## tyrA, T-protein, Escherichia coli [P07023]

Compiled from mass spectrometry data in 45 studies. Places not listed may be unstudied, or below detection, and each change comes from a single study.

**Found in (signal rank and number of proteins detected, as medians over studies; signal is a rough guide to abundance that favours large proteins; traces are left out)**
  cultured cells (Escherichia coli with Escherichia virus T7) [no. 980 of 2700 (1 study)]
  cultured cells [no. 1000 of 2000 (35 studies, middle half 500 to 1200)]
  cultured cells (Escherichia coli with Escherichia phage hildybeyeler) [no. 1400 of 2400 (1 study)]
  biofilm [no. 1500 of 2400 (1 study)]

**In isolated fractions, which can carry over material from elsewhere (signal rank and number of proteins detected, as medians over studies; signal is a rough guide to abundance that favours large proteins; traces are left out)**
  cultured cells, protein aggregates [no. 74 of 2400 (1 study)]
  cultured cells, soluble fraction [no. 430 of 2100 (1 study)]
  cultured cells, membrane vesicles [no. 410 of 1500 (1 study)]
  culture medium (Escherichia phage lambda with Escherichia coli) [no. 410 of 1500 (1 study)]
  cultured cells, insoluble fraction [no. 540 of 2100 (1 study)]
  cultured cells, membrane vesicles, gradient fraction 8 [no. 530 of 2000 (1 study)]

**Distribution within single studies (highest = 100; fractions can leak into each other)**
  fractions of cultured cells: membrane vesicles 100, membrane vesicles, gradient fraction 8 98, membrane vesicles, gradient fraction 10 81, membrane vesicles, gradient fraction 7 73, down to membrane vesicles, gradient fraction 4 48

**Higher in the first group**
  Escherichia coli K-12 cells growing in LB | 90 min outgrowth vs stationary phase (0 min) | 3.3× (n=2)
  Escherichia coli K-12 DH5α cells grown in M9LB medium | early stationary phase vs exponential phase | 3.1× (n=3)
  OOPS interphase (protein-RNA adducts) from UV-cross-linked Escherichia coli K-12 DH5α cells grown in M9LB medium | early stationary phase vs exponential phase | 2.8× (n=3)
  Escherichia coli K-12 MG1655 cells grown in Gutnick minimal medium and nitrogen-starved for 24 h | hfq deletion vs wild type | 2.1× (n=3)
  Escherichia coli K-12 MG1655 cultures in minimal medium | 0.45 mM glyphosate from start (chronic) vs vehicle control | 2× (n=3)
  Escherichia coli K-12 MG1655 cultures in minimal medium | 0.95 mM glyphosate from start (chronic) vs vehicle control | 11× (n=3)
  Escherichia coli K-12 MG1655 cultures in minimal medium | 0.95 mM glyphosate added at 4 h (acute) vs vehicle control | 6.8× (n=3)
  engineered formatotrophic Escherichia coli K4 strains carrying the mevalonate pathway plasmid | K4M* strain vs K4e parental strain, during mevalonate production | 2.5× (n=4)

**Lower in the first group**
  Escherichia coli K-12 cells | editing-deficient IleRS vs wild-type IleRS, both with clpB deletion and no added amino acid | 1.8× (n=4)
  Escherichia coli K-12 cells | editing-deficient IleRS vs wild-type IleRS, both with clpB deletion and valine added | 2.6× (n=4)
  Escherichia coli K-12 cells | editing-deficient IleRS vs wild-type IleRS, both with clpB deletion and norvaline added | 2.4× (n=4)
  Escherichia coli K-12 MG1655 cells grown in MOPS glucose minimal medium | fur deletion vs wild type, anaerobic growth | 1.6× (n=3)
  20S particles from sucrose gradients of Escherichia coli K-12 cells vs 30S ribosomal particles from sucrose gradients of Escherichia coli K-12 cells | 20S particles vs 30S particles, both in rneΔMTS strain | 5.2× (n=3)
  Escherichia coli K-12 DH5α cells grown in M9LB medium | exponential phase vs lag phase | 1.9× (n=3)
  OOPS interphase (protein-RNA adducts) from UV-cross-linked Escherichia coli K-12 DH5α cells grown in M9LB medium | exponential phase vs lag phase | 1.4× (n=3)
  Escherichia coli K-12 MG1655 cells grown in Gutnick minimal medium and nitrogen-starved for 24 h | sdsR deletion vs wild type | 2.1× (n=3)
  Escherichia coli K-12 MG1655 cultures | 5x rnpA49 amplification vs rnpA49 parent, both at 40 C | 2× (n=2)
  engineered formatotrophic Escherichia coli K4 strains | K4M* strain vs K4e parental strain | 3.7× (n=3)
  engineered formatotrophic Escherichia coli K4 strains | evolved K4Me1 vs K4e parental strain | 2.8× (n=3)
  engineered formatotrophic Escherichia coli K4 strains | evolved K4Me2 vs K4e parental strain | 6.7× (n=3)
  Escherichia coli BW25113 cells grown in M9 minimal medium | argR deletion vs wild type, both in glucose plus L-arginine | 1.7× (n=3)
  Escherichia coli BW25113 cells grown in M9 minimal medium | glucose plus casamino acids vs glucose only, wild type | 4.3× (n=3)
  Escherichia coli BW25113 cells grown in M9 minimal medium | glucose plus casamino acids vs glucose only, argR deletion | 3.5× (n=3)
  Escherichia coli cells grown in M9 minimal medium | strain LY177 vs strain BW25113, both in glucose | 1.8× (n=3)
  Escherichia coli cells grown in M9 minimal medium | glucose plus casamino acids vs glucose only, strain LY177 | 2.1× (n=3)
  soluble fraction of E. coli delta metC cells grown in minimal medium to stationary phase | Resc4 expression vs natural metC expression | 4.3× (n=3)
  engineered E. coli strain MX203 cultures | 0.05 mM IPTG vs no IPTG, phaB plasmid | 1.6× (n=3)
  engineered E. coli strain MX203 cultures | 0.5 mM IPTG vs no IPTG, phaB plasmid | 2× (n=3)

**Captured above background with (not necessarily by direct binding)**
  probe-labelled proteins enriched from live Escherichia coli K12 ΔpdxJ cells | PL5 probe enrichment vs DMSO | 2.6× (n=3)
  probe-labelled proteins enriched from live Escherichia coli K12 ΔpdxJ cells | PL8 probe enrichment vs DMSO | 4.9× (n=3)
  probe-labelled proteins enriched from live Escherichia coli K12 ΔpdxJ cells | PL10 probe enrichment vs DMSO | 2.1× (n=3)